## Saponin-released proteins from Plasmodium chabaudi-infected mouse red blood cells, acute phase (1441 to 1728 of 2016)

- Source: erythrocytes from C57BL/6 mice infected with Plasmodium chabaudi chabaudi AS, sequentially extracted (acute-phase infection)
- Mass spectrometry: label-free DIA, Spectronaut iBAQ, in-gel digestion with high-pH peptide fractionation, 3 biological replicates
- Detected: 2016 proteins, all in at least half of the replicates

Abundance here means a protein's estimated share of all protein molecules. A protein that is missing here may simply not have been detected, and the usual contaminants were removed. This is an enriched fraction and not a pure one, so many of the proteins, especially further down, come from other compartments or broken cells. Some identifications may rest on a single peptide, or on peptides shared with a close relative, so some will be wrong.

| rank | gene | protein name | organism | abundance (ppm) |
| --- | --- | --- | --- | --- |
| 1441 | Chordc1 | Cysteine and histidine-rich domain-containing protein 1 | Mus musculus | 10 |
| 1442 | PCHAS_0619900 | phosphoinositide-binding protein, putative | Plasmodium chabaudi | 10 |
| 1443 | Angel2 | Protein angel homolog 2 | Mus musculus | 10 |
| 1444 | Psmg2 | Proteasome assembly chaperone 2 | Mus musculus | 10 |
| 1445 | Mrpl17 | Large ribosomal subunit protein bL17m | Mus musculus | 10 |
| 1446 | PCHAS_1405400 | MCL1 domain-containing protein, putative | Plasmodium chabaudi | 10 |
| 1447 | PCHAS_0901200 | CCR4-NOT transcription complex subunit 1, putative | Plasmodium chabaudi | 10 |
| 1448 | Kcmf1 | E3 ubiquitin-protein ligase KCMF1 | Mus musculus | 10 |
| 1449 | Lonp2 | Lon protease homolog 2, peroxisomal | Mus musculus | 10 |
| 1450 | Ogt | UDP-N-acetylglucosamine--peptide N-acetylglucosaminyltransferase 110 kDa subunit | Mus musculus | 10 |
| 1451 | PCHAS_0807300 | DNA-directed RNA polymerase II subunit RPB1, putative | Plasmodium chabaudi | 10 |
| 1452 | Hddc2 | 5'-deoxynucleotidase HDDC2 | Mus musculus | 10 |
| 1453 | Gtpbp1 | GTP-binding protein 1 | Mus musculus | 10 |
| 1454 | Gstm1 | Glutathione S-transferase Mu 1 | Mus musculus | 10 |
| 1455 | PCHAS_1414400 | conserved Plasmodium protein, unknown function | Plasmodium chabaudi | 10 |
| 1456 | PCHAS_1315600 | SNARE protein, putative | Plasmodium chabaudi | 10 |
| 1457 | PCHAS_0308100 | conserved Plasmodium protein, unknown function | Plasmodium chabaudi | 10 |
| 1458 | PCHAS_0418200 | AP-4 complex subunit epsilon, putative | Plasmodium chabaudi | 10 |
| 1459 | Pycr3 | Pyrroline-5-carboxylate reductase 3 | Mus musculus | 10 |
| 1460 | Ddx6 | Probable ATP-dependent RNA helicase DDX6 | Mus musculus | 9.9 |
| 1461 | PCHAS_0607200 | conserved Plasmodium protein, unknown function | Plasmodium chabaudi | 9.9 |
| 1462 | Bag6 | Large proline-rich protein BAG6 | Mus musculus | 9.9 |
| 1463 | Gss | Glutathione synthetase | Mus musculus | 9.9 |
| 1464 | Pfkm | ATP-dependent 6-phosphofructokinase, muscle type | Mus musculus | 9.9 |
| 1465 | PCHAS_0302800 | Plasmodium exported protein, unknown function | Plasmodium chabaudi | 9.8 |
| 1466 | PCHAS_1345100 | CRWN-like protein, putative | Plasmodium chabaudi | 9.8 |
| 1467 | PCHAS_0731200 | lysophospholipase, putative | Plasmodium chabaudi | 9.8 |
| 1468 | Arrb1 | Beta-arrestin-1 | Mus musculus | 9.8 |
| 1469 | Lancl1 | Glutathione S-transferase LANCL1 | Mus musculus | 9.8 |
| 1470 | Pdcd10 | Programmed cell death protein 10 | Mus musculus | 9.7 |
| 1471 | Prpsap2 | Phosphoribosyl pyrophosphate synthase-associated protein 2 | Mus musculus | 9.7 |
| 1472 | Q8R092 | Protein C1orf43 homolog | Mus musculus | 9.7 |
| 1473 | PCHAS_1117300 | rhomboid protease ROM10, putative | Plasmodium chabaudi | 9.7 |
| 1474 | Septin9 | Septin-9 | Mus musculus | 9.7 |
| 1475 | Apoa4 | Apolipoprotein A-IV | Mus musculus | 9.7 |
| 1476 | Grsf1 | G-rich sequence factor 1 | Mus musculus | 9.6 |
| 1477 | PCHAS_1034600 | conserved protein, unknown function | Plasmodium chabaudi | 9.6 |
| 1478 | Glb1 | Beta-galactosidase | Mus musculus | 9.6 |
| 1479 | PCHAS_1340900 | GTPase-activating protein, putative | Plasmodium chabaudi | 9.6 |
| 1480 | Tom1l1 | TOM1-like protein 1 | Mus musculus | 9.5 |
| 1481 | Dnm1l | Dynamin-1-like protein | Mus musculus | 9.5 |
| 1482 | Lgalsl | Galectin-related protein | Mus musculus | 9.5 |
| 1483 | Snx15 | Sorting nexin-15 | Mus musculus | 9.5 |
| 1484 | Fars2 | Phenylalanine--tRNA ligase, mitochondrial | Mus musculus | 9.4 |
| 1485 | Vps25 | Vacuolar protein-sorting-associated protein 25 | Mus musculus | 9.4 |
| 1486 | PCHAS_1001600 | regulator of chromosome condensation, putative | Plasmodium chabaudi | 9.3 |
| 1487 | Skap2 | Src kinase-associated phosphoprotein 2 | Mus musculus | 9.3 |
| 1488 | PCHAS_1330500 | fam-a protein | Plasmodium chabaudi | 9.3 |
| 1489 | Pcna | Proliferating cell nuclear antigen | Mus musculus | 9.2 |
| 1490 | Echdc1 | Ethylmalonyl-CoA decarboxylase | Mus musculus | 9.2 |
| 1491 | Mat2a | S-adenosylmethionine synthase isoform type-2 | Mus musculus | 9.2 |
| 1492 | Elac2 | Zinc phosphodiesterase ELAC protein 2 | Mus musculus | 9.2 |
| 1493 | PCHAS_1434500 | DNA-binding chaperone, putative | Plasmodium chabaudi | 9.1 |
| 1494 | Wipi2 | WD repeat domain phosphoinositide-interacting protein 2 | Mus musculus | 9.1 |
| 1495 | PCHAS_0202600 | tubulin-specific chaperone a, putative | Plasmodium chabaudi | 9.1 |
| 1496 | Fut11 | GDP-fucose protein O-fucosyltransferase 4 | Mus musculus | 9.1 |
| 1497 | Colgalt1 | Procollagen galactosyltransferase 1 | Mus musculus | 9 |
| 1498 | Rnf213 | E3 ubiquitin-protein ligase RNF213 | Mus musculus | 9 |
| 1499 | PCHAS_1128900 | conserved protein, unknown function | Plasmodium chabaudi | 9 |
| 1500 | Naa15 | N-alpha-acetyltransferase 15, NatA auxiliary subunit | Mus musculus | 8.9 |
| 1501 | PCHAS_0724800 | lysine decarboxylase-like protein, putative | Plasmodium chabaudi | 8.9 |
| 1502 | C3 | Complement C3 | Mus musculus | 8.9 |
| 1503 | B2m | Beta-2-microglobulin | Mus musculus | 8.9 |
| 1504 | PCHAS_0808300 | cdc2-related protein kinase 4, putative | Plasmodium chabaudi | 8.9 |
| 1505 | Lin7c | Protein lin-7 homolog C | Mus musculus | 8.9 |
| 1506 | Herc6 | E3 ISG15--protein ligase Herc6 | Mus musculus | 8.9 |
| 1507 | Pusl1 | tRNA pseudouridine synthase-like 1 | Mus musculus | 8.8 |
| 1508 | PCHAS_0916000 | protein transport protein SEC16, putative | Plasmodium chabaudi | 8.8 |
| 1509 | Tyms | Thymidylate synthase | Mus musculus | 8.7 |
| 1510 | PCHAS_1429000 | protein phosphatase PPM5, putative | Plasmodium chabaudi | 8.7 |
| 1511 | PCHAS_1353100 | Voldacs domain-containing protein, putative | Plasmodium chabaudi | 8.7 |
| 1512 | PCHAS_1421400 | conserved Plasmodium protein, unknown function | Plasmodium chabaudi | 8.7 |
| 1513 | Nit1 | Deaminated glutathione amidase | Mus musculus | 8.6 |
| 1514 | PCHAS_0303200 | repetitive organellar protein, putative | Plasmodium chabaudi | 8.6 |
| 1515 | Ces1c | Carboxylesterase 1C | Mus musculus | 8.6 |
| 1516 | Macrod1 | ADP-ribose glycohydrolase MACROD1 | Mus musculus | 8.6 |
| 1517 | Nploc4 | Nuclear protein localization protein 4 homolog | Mus musculus | 8.5 |
| 1518 | Gmppa | Mannose-1-phosphate guanylyltransferase regulatory subunit alpha | Mus musculus | 8.5 |
| 1519 | Dnajb6 | DnaJ homolog subfamily B member 6 | Mus musculus | 8.4 |
| 1520 | Hdhd2 | Haloacid dehalogenase-like hydrolase domain-containing protein 2 | Mus musculus | 8.4 |
| 1521 | PCHAS_0602300 | fam-a protein | Plasmodium chabaudi | 8.4 |
| 1522 | Ada | Adenosine deaminase | Mus musculus | 8.4 |
| 1523 | PCHAS_0731100 | fam-a protein | Plasmodium chabaudi | 8.4 |
| 1524 | PCHAS_0505700 | endomembrane protein 70, putative | Plasmodium chabaudi | 8.4 |
| 1525 | PCHAS_0522700 | transmembrane emp24 domain-containing protein, putative | Plasmodium chabaudi | 8.3 |
| 1526 | Micu2 | Calcium uptake protein 2, mitochondrial | Mus musculus | 8.3 |
| 1527 | Arrb2 | Beta-arrestin-2 | Mus musculus | 8.3 |
| 1528 | Tars3 | Threonine--tRNA ligase 2, cytoplasmic | Mus musculus | 8.2 |
| 1529 | PCHAS_1419400 | ubiquitin carboxyl-terminal hydrolase MINDY, putative | Plasmodium chabaudi | 8.2 |
| 1530 | Sh3glb2 | Endophilin-B2 | Mus musculus | 8.2 |
| 1531 | PCHAS_0111800 | nucleolar GTP-binding protein 1, putative | Plasmodium chabaudi | 8.1 |
| 1532 | Nudcd2 | NudC domain-containing protein 2 | Mus musculus | 8.1 |
| 1533 | PCHAS_1428100 | ER membrane protein complex subunit 1, putative | Plasmodium chabaudi | 8.1 |
| 1534 | PCHAS_1454300 | hydrolase, putative | Plasmodium chabaudi | 8.1 |
| 1535 | PCHAS_1304900 | splicing factor 3A subunit 1, putative | Plasmodium chabaudi | 8.1 |
| 1536 | PCHAS_1367200 | GPN-loop GTPase, putative | Plasmodium chabaudi | 8.1 |
| 1537 | PCHAS_1457600 | tetratricopeptide repeat protein, putative | Plasmodium chabaudi | 8 |
| 1538 | Mipep | Mitochondrial intermediate peptidase | Mus musculus | 8 |
| 1539 | Tubgcp3 | Gamma-tubulin complex component 3 | Mus musculus | 8 |
| 1540 | Septin8 | Septin-8 | Mus musculus | 7.9 |
| 1541 | PCHAS_0101600 | ATP-dependent RNA helicase MTR4, putative | Plasmodium chabaudi | 7.9 |
| 1542 | Yipf5 | Protein YIPF5 | Mus musculus | 7.9 |
| 1543 | Vwa5a | von Willebrand factor A domain-containing protein 5A | Mus musculus | 7.9 |
| 1544 | PCHAS_1404800 | PUB domain-containing protein, putative | Plasmodium chabaudi | 7.8 |
| 1545 | PCHAS_0104100 | glyoxalase I-like protein GILP, putative | Plasmodium chabaudi | 7.8 |
| 1546 | Qrsl1 | Glutamyl-tRNA(Gln) amidotransferase subunit A, mitochondrial | Mus musculus | 7.8 |
| 1547 | PCHAS_1120600 | radical SAM protein, putative | Plasmodium chabaudi | 7.8 |
| 1548 | PCHAS_1444500 | protein KIC2, putative | Plasmodium chabaudi | 7.8 |
| 1549 | Vps35 | Vacuolar protein sorting-associated protein 35 | Mus musculus | 7.7 |
| 1550 | PCHAS_0708100 | conserved Plasmodium protein, unknown function | Plasmodium chabaudi | 7.7 |
| 1551 | Cdc37 | Hsp90 co-chaperone Cdc37 | Mus musculus | 7.7 |
| 1552 | PCHAS_0709000 | conserved protein, unknown function | Plasmodium chabaudi | 7.7 |
| 1553 | Anp32b | Acidic leucine-rich nuclear phosphoprotein 32 family member B | Mus musculus | 7.7 |
| 1554 | Larp1 | La-related protein 1 | Mus musculus | 7.7 |
| 1555 | PCHAS_0509500 | ATP synthase mitochondrial F1 complex assembly factor 2, putative | Plasmodium chabaudi | 7.6 |
| 1556 | PCHAS_1205600 | conserved Plasmodium protein, unknown function | Plasmodium chabaudi | 7.6 |
| 1557 | Guf1 | Translation factor Guf1, mitochondrial | Mus musculus | 7.6 |
| 1558 | PCHAS_0904600 | conserved protein, unknown function | Plasmodium chabaudi | 7.6 |
| 1559 | PCHAS_1427200 | proteasome activator complex subunit 4, putative | Plasmodium chabaudi | 7.5 |
| 1560 | Cryzl2 | Quinone oxidoreductase-like protein 2 | Mus musculus | 7.5 |
| 1561 | PCHAS_0712700 | CLPTM1 domain-containing protein, putative | Plasmodium chabaudi | 7.5 |
| 1562 | Pip4k2a | Phosphatidylinositol 5-phosphate 4-kinase type-2 alpha | Mus musculus | 7.5 |
| 1563 | PCHAS_1010000 | ataxin-2 like protein, putative | Plasmodium chabaudi | 7.5 |
| 1564 | PCHAS_0920900 | ribosome biogenesis regulatory protein, putative | Plasmodium chabaudi | 7.4 |
| 1565 | PCHAS_0501800 | phosphomannomutase, putative | Plasmodium chabaudi | 7.4 |
| 1566 | PCHAS_0824400 | nitric oxide synthase, putative | Plasmodium chabaudi | 7.4 |
| 1567 | Cdk2 | Cyclin-dependent kinase 2 | Mus musculus | 7.3 |
| 1568 | Ccs | Copper chaperone for superoxide dismutase | Mus musculus | 7.3 |
| 1569 | PCHAS_1421800 | GPCR-like receptor SR25, putative | Plasmodium chabaudi | 7.3 |
| 1570 | PCHAS_1436800 | aminophospholipid-transporting P-ATPase, putative | Plasmodium chabaudi | 7.2 |
| 1571 | PCHAS_0920200 | BEACH domain-containing protein, putative | Plasmodium chabaudi | 7.2 |
| 1572 | PCHAS_0820100 | gamma-glutamylcysteine synthetase, putative | Plasmodium chabaudi | 7.2 |
| 1573 | PCHAS_1455400 | sphingomyelin phosphodiesterase, putative | Plasmodium chabaudi | 7.2 |
| 1574 | PCHAS_0513500 | LEM3/CDC50 family protein, putative | Plasmodium chabaudi | 7.2 |
| 1575 | PCHAS_0621700 | pre-mRNA-splicing factor CWC15, putative | Plasmodium chabaudi | 7.1 |
| 1576 | PCHAS_0901000 | actin-like protein, putative | Plasmodium chabaudi | 7.1 |
| 1577 | PCHAS_0418800 | nucleoporin NUP138, putative | Plasmodium chabaudi | 7.1 |
| 1578 | Bckdk | Branched-chain alpha-ketoacid dehydrogenase kinase | Mus musculus | 7.1 |
| 1579 | Gstt1 | Glutathione S-transferase theta-1 | Mus musculus | 7.1 |
| 1580 | PCHAS_0725100 | structural maintenance of chromosomes protein 3, putative | Plasmodium chabaudi | 7 |
| 1581 | Sdr9c7 | Short-chain dehydrogenase/reductase family 9C member 7 | Mus musculus | 7 |
| 1582 | PCHAS_0110300 | SWI/SNF-related matrix-associated actin-dependent regulator of chromatin, putative | Plasmodium chabaudi | 7 |
| 1583 | Eps15 | Epidermal growth factor receptor substrate 15 | Mus musculus | 6.9 |
| 1584 | Smap2 | Stromal membrane-associated protein 2 | Mus musculus | 6.9 |
| 1585 | Ctps1 | CTP synthase 1 | Mus musculus | 6.9 |
| 1586 | PCHAS_1405700 | translational activator GCN1, putative | Plasmodium chabaudi | 6.9 |
| 1587 | PCHAS_0500900 | erythrocyte membrane associated protein 1, putative | Plasmodium chabaudi | 6.9 |
| 1588 | PCHAS_1408100 | TOM1-like protein, putative | Plasmodium chabaudi | 6.8 |
| 1589 | PCHAS_0402800 | DNA-directed RNA polymerases I, II, and III subunit RPABC2, putative | Plasmodium chabaudi | 6.8 |
| 1590 | Vps36 | Vacuolar protein-sorting-associated protein 36 | Mus musculus | 6.8 |
| 1591 | PCHAS_0804800 | rhoptry-associated membrane antigen, putative | Plasmodium chabaudi | 6.8 |
| 1592 | Hprt1 | Hypoxanthine-guanine phosphoribosyltransferase | Mus musculus | 6.7 |
| 1593 | PCHAS_1102500 | 4-diphosphocytidyl-2-C-methyl-D-erythritol kinase, putative | Plasmodium chabaudi | 6.7 |
| 1594 | Ncapd2 | Condensin complex subunit 1 | Mus musculus | 6.6 |
| 1595 | Bsdc1 | BSD domain-containing protein 1 | Mus musculus | 6.6 |
| 1596 | Sfpq | Splicing factor, proline- and glutamine-rich | Mus musculus | 6.5 |
| 1597 | RTRAF | RNA transcription, translation and transport factor protein | Mus musculus | 6.5 |
| 1598 | PCHAS_1244300 | conserved Plasmodium protein, unknown function | Plasmodium chabaudi | 6.5 |
| 1599 | Vav1 | Proto-oncogene vav | Mus musculus | 6.5 |
| 1600 | Ubap2l | Ubiquitin-associated protein 2-like | Mus musculus | 6.4 |
| 1601 | Csk | Tyrosine-protein kinase CSK | Mus musculus | 6.4 |
| 1602 | Usp9x | Ubiquitin carboxyl-terminal hydrolase 9X | Mus musculus | 6.4 |
| 1603 | PCHAS_1347400 | nicotinamide/nicotinic acid mononucleotide adenylyltransferase, putative | Plasmodium chabaudi | 6.4 |
| 1604 | PCHAS_1032200 | conserved Plasmodium protein, unknown function | Plasmodium chabaudi | 6.3 |
| 1605 | PCHAS_0415000 | inorganic pyrophosphatase, putative | Plasmodium chabaudi | 6.3 |
| 1606 | Sirt3 | NAD-dependent protein deacetylase sirtuin-3 | Mus musculus | 6.3 |
| 1607 | Eral1 | GTPase Era, mitochondrial | Mus musculus | 6.3 |
| 1608 | Hpse | Heparanase | Mus musculus | 6.3 |
| 1609 | PCHAS_1139200 | protein AMR1, putative | Plasmodium chabaudi | 6.2 |
| 1610 | Zc3hav1 | Zinc finger CCCH-type antiviral protein 1 | Mus musculus | 6.2 |
| 1611 | Tango2 | Transport and Golgi organization 2 homolog | Mus musculus | 6.2 |
| 1612 | PCHAS_1341300 | conserved Plasmodium protein, unknown function | Plasmodium chabaudi | 6.2 |
| 1613 | Dpp7 | Dipeptidyl peptidase 2 | Mus musculus | 6.2 |
| 1614 | PCHAS_1106800 | subtilisin-like protease 1, putative | Plasmodium chabaudi | 6.2 |
| 1615 | CRK2 | Cyclin-dependent kinase 2 homolog | Plasmodium chabaudi | 6.1 |
| 1616 | PCHAS_0924000 | conserved Plasmodium protein, unknown function | Plasmodium chabaudi | 6.1 |
| 1617 | Armc1 | Armadillo repeat-containing protein 1 | Mus musculus | 6.1 |
| 1618 | PCHAS_1208400 | zinc finger protein, putative | Plasmodium chabaudi | 6.1 |
| 1619 | Hnrnpc | Heterogeneous nuclear ribonucleoproteins C1/C2 | Mus musculus | 6 |
| 1620 | Usp10 | Ubiquitin carboxyl-terminal hydrolase 10 | Mus musculus | 6 |
| 1621 | PCHAS_0834100 | CSTF domain-containing protein, putative | Plasmodium chabaudi | 6 |
| 1622 | PCHAS_0918300 | conserved Plasmodium protein, unknown function | Plasmodium chabaudi | 6 |
| 1623 | PCHAS_0623100 | RNA-binding protein, putative | Plasmodium chabaudi | 6 |
| 1624 | Cacybp | Calcyclin-binding protein | Mus musculus | 5.9 |
| 1625 | Me1 | NADP-dependent malic enzyme | Mus musculus | 5.9 |
| 1626 | PCHAS_0309300 | conserved Plasmodium protein, unknown function | Plasmodium chabaudi | 5.9 |
| 1627 | PCHAS_0806800 | triosephosphate isomerase, putative | Plasmodium chabaudi | 5.8 |
| 1628 | Lipt1 | Lipoyl amidotransferase LIPT1, mitochondrial | Mus musculus | 5.7 |
| 1629 | Ehbp1l1 | EH domain-binding protein 1-like protein 1 | Mus musculus | 5.7 |
| 1630 | PCHAS_1112300 | conserved protein, unknown function | Plasmodium chabaudi | 5.7 |
| 1631 | PCHAS_1446400 | conserved Plasmodium protein, unknown function | Plasmodium chabaudi | 5.7 |
| 1632 | PCHAS_1461000 | conserved Plasmodium protein, unknown function | Plasmodium chabaudi | 5.6 |
| 1633 | Acox1 | Peroxisomal acyl-coenzyme A oxidase 1 | Mus musculus | 5.6 |
| 1634 | PCHAS_0809100 | prefoldin-like protein, putative | Plasmodium chabaudi | 5.6 |
| 1635 | PCHAS_0412400 | conserved Plasmodium protein, unknown function | Plasmodium chabaudi | 5.6 |
| 1636 | PCHAS_0114000 | fam-a protein | Plasmodium chabaudi | 5.6 |
| 1637 | PCHAS_0716600 | histone acetyltransferase GCN5, putative | Plasmodium chabaudi | 5.6 |
| 1638 | Fyb1 | FYN-binding protein 1 | Mus musculus | 5.5 |
| 1639 | PCHAS_0927300 | rRNA (cytosine-C(5))-methyltransferase, putative | Plasmodium chabaudi | 5.5 |
| 1640 | Trappc3 | Trafficking protein particle complex subunit 3 | Mus musculus | 5.5 |
| 1641 | PCHAS_1409300 | mRNA-decapping enzyme 2, putative | Plasmodium chabaudi | 5.5 |
| 1642 | PCHAS_1243800 | nucleolar preribosomal GTPase, putative | Plasmodium chabaudi | 5.5 |
| 1643 | Mrps2 | Small ribosomal subunit protein uS2m | Mus musculus | 5.4 |
| 1644 | PCHAS_0415200 | kinetochore protein NUF2, putative | Plasmodium chabaudi | 5.4 |
| 1645 | Vac14 | Protein VAC14 homolog | Mus musculus | 5.4 |
| 1646 | Mpi | Mannose-6-phosphate isomerase | Mus musculus | 5.3 |
| 1647 | Rrm1 | Ribonucleoside-diphosphate reductase large subunit | Mus musculus | 5.3 |
| 1648 | Ptpn6 | Tyrosine-protein phosphatase non-receptor type 6 | Mus musculus | 5.3 |
| 1649 | Selenoo | Protein adenylyltransferase SelO, mitochondrial | Mus musculus | 5.3 |
| 1650 | PCHAS_1119600 | conserved Plasmodium protein, unknown function | Plasmodium chabaudi | 5.3 |
| 1651 | PCHAS_1108900 | asparagine--tRNA ligase, putative | Plasmodium chabaudi | 5.2 |
| 1652 | PCHAS_1457700 | sulfhydryl oxidase, putative | Plasmodium chabaudi | 5.2 |
| 1653 | Fastkd2 | FAST kinase domain-containing protein 2, mitochondrial | Mus musculus | 5.1 |
| 1654 | PCHAS_1135100 | exosome complex exonuclease RRP44, putative | Plasmodium chabaudi | 5.1 |
| 1655 | PCHAS_0213500 | fam-a protein | Plasmodium chabaudi | 5.1 |
| 1656 | PCHAS_1428000 | CCR4-associated factor 1, putative | Plasmodium chabaudi | 5.1 |
| 1657 | Mlycd | Malonyl-CoA decarboxylase, mitochondrial | Mus musculus | 5.1 |
| 1658 | PCHAS_0203200 | secreted ookinete protein, putative | Plasmodium chabaudi | 5.1 |
| 1659 | Ranbp10 | Ran-binding protein 10 | Mus musculus | 5.1 |
| 1660 | PCHAS_1235500 | protein phosphatase PPM9, putative | Plasmodium chabaudi | 5.1 |
| 1661 | PCHAS_0414100 | conserved Plasmodium protein, unknown function | Plasmodium chabaudi | 5 |
| 1662 | PCHAS_0701500 | fam-a protein | Plasmodium chabaudi | 5 |
| 1663 | PCHAS_0606000 | zinc finger protein, putative | Plasmodium chabaudi | 5 |
| 1664 | PCHAS_1461700 | clathrin adaptor domain-containing protein, putative | Plasmodium chabaudi | 5 |
| 1665 | PCHAS_0517900 | Sec1 family protein, putative | Plasmodium chabaudi | 4.9 |
| 1666 | PCHAS_1024100 | YTH domain-containing protein 1, putative | Plasmodium chabaudi | 4.9 |
| 1667 | PCHAS_1235200 | EELM2 domain-containing protein, putative | Plasmodium chabaudi | 4.9 |
| 1668 | Acad10 | Acyl-CoA dehydrogenase family member 10 | Mus musculus | 4.9 |
| 1669 | PCHAS_0209700 | cysteine desulfurase IscS, putative | Plasmodium chabaudi | 4.9 |
| 1670 | PCHAS_0317400 | patatin-like phospholipase, putative | Plasmodium chabaudi | 4.9 |
| 1671 | Nudt7 | Peroxisomal coenzyme A diphosphatase NUDT7 | Mus musculus | 4.9 |
| 1672 | Zyg11a | Protein zyg-11 homolog A | Mus musculus | 4.8 |
| 1673 | PCHAS_1442100 | DNA-binding protein, putative | Plasmodium chabaudi | 4.8 |
| 1674 | PCHAS_1213700 | transcriptional coactivator ADA2, putative | Plasmodium chabaudi | 4.8 |
| 1675 | F2 | Prothrombin | Mus musculus | 4.8 |
| 1676 | Pitpnb | Phosphatidylinositol transfer protein beta isoform | Mus musculus | 4.8 |
| 1677 | Gvin1 | Interferon-induced very large GTPase 1 | Mus musculus | 4.7 |
| 1678 | Wipi1 | WD repeat domain phosphoinositide-interacting protein 1 | Mus musculus | 4.7 |
| 1679 | Eif2d | Eukaryotic translation initiation factor 2D | Mus musculus | 4.7 |
| 1680 | Plec | Plectin | Mus musculus | 4.7 |
| 1681 | Vwa8 | von Willebrand factor A domain-containing protein 8 | Mus musculus | 4.7 |
| 1682 | PCHAS_0304100 | Sel1 repeat-containing protein, putative | Plasmodium chabaudi | 4.7 |
| 1683 | Eif2ak2 | Interferon-induced, double-stranded RNA-activated protein kinase | Mus musculus | 4.7 |
| 1684 | PCHAS_1116800 | conserved Plasmodium protein, unknown function | Plasmodium chabaudi | 4.7 |
| 1685 | PCHAS_0704300 | ribosome assembly protein 4, putative | Plasmodium chabaudi | 4.6 |
| 1686 | Tubgcp2 | Gamma-tubulin complex component 2 | Mus musculus | 4.6 |
| 1687 | Aloxe3 | Hydroperoxide isomerase ALOXE3 | Mus musculus | 4.6 |
| 1688 | Vps13c | Intermembrane lipid transfer protein VPS13C | Mus musculus | 4.5 |
| 1689 | PCHAS_1202800 | MKT1 domain-containing protein, putative | Plasmodium chabaudi | 4.5 |
| 1690 | Sec23a | Protein transport protein Sec23A | Mus musculus | 4.4 |
| 1691 | PCHAS_0825900 | splicing factor 3A subunit 3, putative | Plasmodium chabaudi | 4.4 |
| 1692 | PCHAS_0402700 | HAD superfamily protein, putative | Plasmodium chabaudi | 4.4 |
| 1693 | PCHAS_1112200 | AKAP-like protein, putative | Plasmodium chabaudi | 4.4 |
| 1694 | PCHAS_1365700 | elongation factor Tu, putative | Plasmodium chabaudi | 4.4 |
| 1695 | PCHAS_0510300 | conserved Plasmodium protein, unknown function | Plasmodium chabaudi | 4.3 |
| 1696 | Map4k5 | Mitogen-activated protein kinase kinase kinase kinase 5 | Mus musculus | 4.3 |
| 1697 | Arfgap1 | ADP-ribosylation factor GTPase-activating protein 1 | Mus musculus | 4.3 |
| 1698 | PCHAS_0909200 | RNA transcription, translation and transport factor protein, putative | Plasmodium chabaudi | 4.3 |
| 1699 | Dhx9 | ATP-dependent RNA helicase A | Mus musculus | 4.2 |
| 1700 | PCHAS_1319500 | syntaxin-6, putative | Plasmodium chabaudi | 4.2 |
| 1701 | Dtx3l | E3 ubiquitin-protein ligase DTX3L | Mus musculus | 4.2 |
| 1702 | PCHAS_1128600 | DNA polymerase epsilon catalytic subunit A, putative | Plasmodium chabaudi | 4.2 |
| 1703 | Hexb | Beta-hexosaminidase subunit beta | Mus musculus | 4.2 |
| 1704 | PCHAS_0505400 | conserved Plasmodium protein, unknown function | Plasmodium chabaudi | 4.1 |
| 1705 | Mark2 | Serine/threonine-protein kinase MARK2 | Mus musculus | 4.1 |
| 1706 | Coasy | Bifunctional coenzyme A synthase | Mus musculus | 4.1 |
| 1707 | Wdr37 | WD repeat-containing protein 37 | Mus musculus | 4.1 |
| 1708 | Btk | Tyrosine-protein kinase BTK | Mus musculus | 4.1 |
| 1709 | PCHAS_1113600 | aspartate--tRNA ligase, putative | Plasmodium chabaudi | 4.1 |
| 1710 | Rock1 | Rho-associated protein kinase 1 | Mus musculus | 4.1 |
| 1711 | PCHAS_0724100 | vacuolar protein sorting-associated protein 9, putative | Plasmodium chabaudi | 4.1 |
| 1712 | PCHAS_0907700 | conserved Plasmodium protein, unknown function | Plasmodium chabaudi | 4.1 |
| 1713 | Plg | Plasminogen | Mus musculus | 4 |
| 1714 | PCHAS_0802300 | conserved Plasmodium protein, unknown function | Plasmodium chabaudi | 4 |
| 1715 | Slc27a4 | Long-chain fatty acid transport protein 4 | Mus musculus | 4 |
| 1716 | PCHAS_0616400 | conserved Plasmodium membrane protein, unknown function | Plasmodium chabaudi | 4 |
| 1717 | Rab4a | Ras-related protein Rab-4A | Mus musculus | 3.9 |
| 1718 | Eea1 | Early endosome antigen 1 | Mus musculus | 3.9 |
| 1719 | PCHAS_0515100 | ookinete surface protein P25, putative | Plasmodium chabaudi | 3.9 |
| 1720 | Dok1 | Docking protein 1 | Mus musculus | 3.9 |
| 1721 | PCHAS_1326500 | conserved Plasmodium protein, unknown function | Plasmodium chabaudi | 3.9 |
| 1722 | PCHAS_1109400 | conserved protein, unknown function | Plasmodium chabaudi | 3.9 |
| 1723 | Slk | STE20-like serine/threonine-protein kinase | Mus musculus | 3.9 |
| 1724 | Kng1 | Kininogen-1 | Mus musculus | 3.9 |
| 1725 | PCHAS_0626000 | haloacid dehalogenase-like hydrolase, putative | Plasmodium chabaudi | 3.8 |
| 1726 | PCHAS_0314400 | conserved Plasmodium protein, unknown function | Plasmodium chabaudi | 3.8 |
| 1727 | PCHAS_1030500 | ubiquitin-conjugating enzyme E2, putative | Plasmodium chabaudi | 3.8 |
| 1728 | Arcn1 | Coatomer subunit delta | Mus musculus | 3.8 |